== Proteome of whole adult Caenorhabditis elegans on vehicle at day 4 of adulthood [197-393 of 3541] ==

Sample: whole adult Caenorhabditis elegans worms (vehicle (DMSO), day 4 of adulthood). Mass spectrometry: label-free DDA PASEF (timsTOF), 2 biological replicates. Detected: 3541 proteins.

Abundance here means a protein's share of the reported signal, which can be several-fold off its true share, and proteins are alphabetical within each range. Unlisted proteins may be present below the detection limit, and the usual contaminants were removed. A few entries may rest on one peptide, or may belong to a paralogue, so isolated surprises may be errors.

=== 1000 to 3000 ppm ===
aldo-1 (Fructose-bisphosphate aldolase 1); alh-1 (Aldehyde dehydrogenase domain-containing protein); C07D8.6 (NADP-dependent oxidoreductase domain-containing protein); C35B1.5 (Thioredoxin domain-containing protein); cbd-1 (Chitin-binding domain protein cbd-1); CELE_R04F11.2 (ATP synthase F(0) complex subunit e, mitochondrial); CELE_T13F3.6 (T20D4.11-like domain-containing protein); col-19 (Cuticle collagen 19); cpi-1 (Cystatin cpi-1); ears-1 (glutamate--tRNA ligase); F58F12.1 (ATP synthase subunit delta, mitochondrial); his-48 (Probable histone H2B 4); hsp-3 (Heat shock 70 kDa protein C); icl-1 (Bifunctional glyoxylate cycle protein); lbp-9 (Cytosolic fatty-acid binding proteins domain-containing protein); mig-6 (Papilin); morc-1 (ATPase morc-1); nex-1 (Annexin); npp-22 (Nucleoporin ndc-1); pab-1 (Polyadenylate-binding protein).
pud-1.2 (Up-regulated in Daf-2 domain-containing protein); rplp-2.2 (Large ribosomal subunit protein P2); rpn-11 (26S proteasome non-ATPase regulatory subunit 14); sca-1 (Calcium-transporting ATPase); smc-4 (Structural maintenance of chromosomes protein 4); tnt-2 (Troponin T); unc-27 (Troponin I 2); vha-14 (V-type proton ATPase subunit D).

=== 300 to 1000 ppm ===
aass-1 (Saccharopine dehydrogenase); acbp-1 (Acyl-CoA-binding protein homolog 1); act-2 (Actin-2); alh-13 (Probable delta-1-pyrroline-5-carboxylate synthase); ard-1 (3-hydroxyacyl-CoA dehydrogenase type-2); asb-2 (ATP synthase F(0) complex subunit B2, mitochondrial); asp-1 (Aspartic protease 1); asp-4 (Aspartic protease 4); asp-5 (Peptidase A1 domain-containing protein); B0513.4 (Transposase); C05C10.3 (Probable succinyl-CoA:3-ketoacid coenzyme A transferase, mitochondrial); C23G10.2 (RutC family protein C23G10.2); C32F10.8 (alanine transaminase); cct-5 (T-complex protein 1 subunit epsilon); cct-7 (T-complex protein 1 subunit eta); cdc-48.1 (Transitional endoplasmic reticulum ATPase homolog 1); cdc-48.2 (Transitional endoplasmic reticulum ATPase homolog 2); CELE_E04F6.8 (Cuticle protein); CELE_F13G3.6 (Glycosyltransferase 2-like domain-containing protein); CELE_F44E5.1 (ATP synthase subunit e, mitochondrial).
CELE_F49E2.5 (Nucleolar protein 16); CELE_F53F1.2 (NADP-dependent oxidoreductase domain-containing protein); CELE_F59B1.2 (Secreted protein); CELE_R06C1.4 (RRM domain-containing protein); CELE_T02G5.7 (Acetyl-CoA C-acetyltransferase); CELE_T02H6.11 (Cytochrome b-c1 complex subunit 7); CELE_VF13D12L.3 (Malate dehydrogenase); CELE_Y105C5B.5 (DUF4440 domain-containing protein); CELE_Y37D8A.19 (Secreted protein); CELE_Y57G11B.5 (DUF19 domain-containing protein); CELE_Y71F9AL.9 (CUE domain-containing protein); CELE_ZC247.1 (63 kDa sperm flagellar membrane protein); CELE_ZK688.5 (Ubiquitin-like domain-containing protein); CELE_ZK742.3 (NADH:flavin oxidoreductase/NADH oxidase N-terminal domain-containing protein); cey-4 (CSD domain-containing protein); cht-3 (Chitinase-like protein C25A8.4); col-8 (Cuticle collagen 8); cox-5A (Cytochrome c oxidase subunit 5A, mitochondrial); cox-6b (Cytochrome oxidase c subunit VIb); cpn-1 (CPN-1).
cpr-6 (Cathepsin B-like cysteine proteinase 6); cpt-2 (Calponin-homology (CH) domain-containing protein); cri-3 (Conserved regulator of innate immunity protein 3); cts-1 (Probable citrate synthase, mitochondrial); ctsa-1.1 (Serine carboxypeptidase ctsa-1.1); cyc-2.1 (Cytochrome c 2.1); cyn-5 (Peptidyl-prolyl cis-trans isomerase 5); d1054.10 (DUF1525 domain-containing protein); decr-1.1 (Uncharacterized oxidoreductase F53C11.3); dhs-11 ((3R)-3-hydroxyacyl-CoA dehydrogenase); dhs-25 ((3R)-3-hydroxyacyl-CoA dehydrogenase); dhs-28 (SCP2 domain-containing protein); dkc-1 (Putative H/ACA ribonucleoprotein complex subunit 4); dlat-1 (Dihydrolipoyllysine-residue acetyltransferase component of pyruvate dehydrogenase complex, mitochondrial); dlst-1 (Dihydrolipoyllysine-residue succinyltransferase component of 2-oxoglutarate dehydrogenase complex, mitochondrial); dnj-19 (DNaJ domain (Prokaryotic heat shock protein)); eat-6 (Sodium/potassium-transporting ATPase subunit alpha); ech-1.2 (Trifunctional enzyme subunit alpha, mitochondrial); eef-1B.1 (Probable elongation factor 1-beta/1-delta 1); eef-1B.2 (Probable elongation factor 1-beta/1-delta 2).
etfb-1 (Electron transfer flavoprotein subunit beta); exc-15 (NADP-dependent oxidoreductase domain-containing protein); far-3 (Fatty-acid and retinol-binding protein 1); far-6 (Fatty-acid and retinol-binding protein 1); fasn-1 (Fatty acid synthase); fbp-1 (Fructose-1,6-bisphosphatase isozyme 2); fkb-2 (peptidylprolyl isomerase); fln-2 (Calponin-homology (CH) domain-containing protein); ftn-1 (Ferritin); fum-1 (Probable fumarate hydratase, mitochondrial); gldc-1 (Glycine cleavage system P protein); glrx-10 (Glutaredoxin-1); got-1.2 (Aspartate aminotransferase, cytoplasmic); got-2.2 (Aspartate aminotransferase); gpdh-2 (Glycerol-3-phosphate dehydrogenase [NAD(+)]); gpi-1 (Glucose-6-phosphate isomerase); gst-1 (Glutathione S-transferase P); gst-7 (Probable glutathione S-transferase 7); gtbp-1 (Ras GTPase-activating protein-binding protein gtbp-1); hpd-1 (4-hydroxyphenylpyruvate dioxygenase).
hrg-11.2 (C-type LECtin); hsp-110 (Heat shock protein 110); idha-1 (Probable isocitrate dehydrogenase [NAD] subunit alpha, mitochondrial); ifb-1 (Intermediate filament protein ifb-1); ifb-2 (Intermediate filament protein ifb-2); ife-3 (Eukaryotic translation initiation factor 4E-3); iff-2 (Eukaryotic translation initiation factor 5A-2); inf-1 (Eukaryotic initiation factor 4A); isp-1 (Cytochrome b-c1 complex subunit Rieske, mitochondrial); itsn-1 (Intersectin-1); kdp-1 (KASH (Klarsicht/ANC-1/Syne Homology) Domain Protein); ketn-1 (Kettin homolog); lam-1 (Laminin subunit beta-1); lap-2 (Putative aminopeptidase W07G4.4); lec-5 (Galectin); lec-9 (Galectin); let-2 (Collagen alpha-2(IV) chain); let-754 (Adenylate kinase); mtch-1 (Mitochondrial carrier); nasp-2 (Tetratricopeptide SHNi-TPR domain-containing protein).
nol-56 (Nucleolar protein 56); nol-58 (Nop domain-containing protein); npa-1 (Nematode polyprotein allergen related, post-translationnally cleaved, the diverse 14.5 kDa cleavage products bind lipids and retinol (164.6 kD) (Npa-1)); nuo-5 (NADH-ubiquinone oxidoreductase 75 kDa subunit, mitochondrial); ogdh-1 (2-oxoglutarate dehydrogenase, mitochondrial); ola-1 (Obg-like ATPase 1); pas-4 (Proteasome subunit alpha type-7); pas-5 (Proteasome subunit alpha type-5); pas-6 (Proteasome subunit alpha type-1); pas-7 (Proteasome subunit alpha type-3); pat-10 (EF-hand domain-containing protein); pcca-1 (Propionyl-CoA carboxylase alpha chain, mitochondrial); pccb-1 (Propionyl-CoA carboxylase beta chain, mitochondrial); pck-1 (Phosphoenolpyruvate carboxykinase [GTP]); pdha-1 (Probable pyruvate dehydrogenase E1 component subunit alpha, mitochondrial); pdhb-1 (Pyruvate dehydrogenase E1 component subunit beta, mitochondrial); pdi-6 (Protein disulfide-isomerase A6 homolog); pes-9 (Peptidase M20 dimerisation domain-containing protein); pgk-1 (Probable phosphoglycerate kinase); phb-1 (Mitochondrial prohibitin complex protein 1).
plin-1 (Perilipin-1 homolog); pqn-59 (Prion-like (glutamine/asparagine-rich) domain bearing protein pqn-59); prdx-3 (Probable peroxiredoxin prdx-3); pus-1 (Pseudouridylate synthase 1 homolog); pyc-1 (Pyruvate carboxylase 1); pygl-1 (Alpha-1,4 glucan phosphorylase); pyk-1 (Pyruvate kinase); pyp-1 (Inorganic pyrophosphatase 1); rab-1 (RAB family); rbm-3.1 (RRM domain-containing protein); rho-1 (Ras-like GTP-binding protein rhoA); ril-1 (RNAi-Induced Longevity); rpa-1 (Probable replication factor A 73 kDa subunit); rpl-23 (Large ribosomal subunit protein uL14); rpl-23A.1 (Large ribosomal subunit protein uL23A); rpl-36A (Large ribosomal subunit protein eL42); rpl-38 (Large ribosomal subunit protein eL38); sgt-1 (SGTA homodimerisation domain-containing protein); snu-13 (Small nuclear ribonucleoprotein associated homolog 13); spc-1 (Spectrin alpha chain).
spp-14 (Saposin B-type domain-containing protein); spp-5 (Saposin B-type domain-containing protein); srlf-34 (SXP/RAL-2 family protein Ani s 5-like cation-binding domain-containing protein); stha-3 (Conserved secreted protein); suca-1 (Succinate--CoA ligase [ADP-forming] subunit beta, mitochondrial); tald-1 (Transaldolase); tba-1 (Tubulin alpha chain); tbb-2 (Tubulin beta-2 chain); tpi-1 (Triosephosphate isomerase); trap-1 (Translocon-associated protein subunit alpha); ttr-2 (Transthyretin-like protein 2); ttr-45 (Transthyretin-like family protein); ttr-48 (Transthyretin-like family protein); txl-1 (Thioredoxin-like protein); tyms-1 (Thymidylate synthase); ubc-13 (Ubiquitin-conjugating enzyme E2 13); ubc-18 (Ubiquitin-conjugating enzyme E2 ubc-18); ubq-2 (Ubiquitin-ribosomal protein eL40 fusion protein); ubxn-4 (UBX domain-containing protein 4); ucr-2.1 (Peptidase_M16 domain-containing protein).
ule-2 (Uterine Lumin Expressed/locailized); upb-1 (Beta-ureidopropionase); vgln-1 (K Homology domain-containing protein); vha-11 (V-type proton ATPase subunit C); vha-9 (Probable V-type proton ATPase subunit F); wago-4 (Argonaute protein wago-4); y62h9a.4 (DUF4362 domain-containing protein); zig-12 (Ig-like domain-containing protein); znf-622 (C2H2-type domain-containing protein).